# Saccharomyces cerevisiae Transcriptional regulatory protein RXT2 (RXT2)

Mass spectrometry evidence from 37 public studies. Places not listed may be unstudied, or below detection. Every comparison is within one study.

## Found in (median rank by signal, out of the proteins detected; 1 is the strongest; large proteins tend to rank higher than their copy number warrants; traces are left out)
cultured cells; #2000 of 3800 (34 studies, middle half 1800 to 2300)
meiotic cells; #1700 of 2600 (1 study)

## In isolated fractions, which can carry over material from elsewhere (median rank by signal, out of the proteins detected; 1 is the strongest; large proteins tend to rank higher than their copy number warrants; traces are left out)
cultured cells, chromatin; #1100 of 4600 (1 study)

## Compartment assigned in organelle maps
nucleus; yeast cells

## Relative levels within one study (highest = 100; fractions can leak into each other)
fractions of cultured cells: 24,000 g pellet 100, 78,000 g pellet 99, 12,000 g pellet 80, 1,000 g pellet 77, down to cytosol 18

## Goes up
42 °C for 60 min vs 25 °C, Hsf1-depleted Msn2/4-deleted cells [Saccharomyces cerevisiae cells]: 2.1-fold (n=3)
37 °C for 60 min vs 25 °C, Hsf1-depleted Msn2/4-deleted cells [Saccharomyces cerevisiae cells]: 3-fold (n=3)
Hsf1 depletion with Msn2/Msn4 deletion vs wild type, at 37 °C for 60 min [Saccharomyces cerevisiae cells]: 4.8-fold (n=3)
Hsf1 depletion with Msn2/Msn4 deletion vs control strain, at 37 °C for 30 min [Saccharomyces cerevisiae anchor-away strain cells]: 1.9-fold (n=3)

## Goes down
Zeocin vs untreated, in wild-type cells [chromatin fraction of alpha-factor G1-arrested Saccharomyces cerevisiae cells]: 1.7-fold (n=3)

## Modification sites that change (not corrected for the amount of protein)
S249 phosphorylation (P38255): nocodazole mitotic arrest (90 min) vs early S-phase (30 min) after release from G1 [W303 Saccharomyces cerevisiae cells synchronized in G1 with alpha factor and released]: 1.4-fold lower (n=3)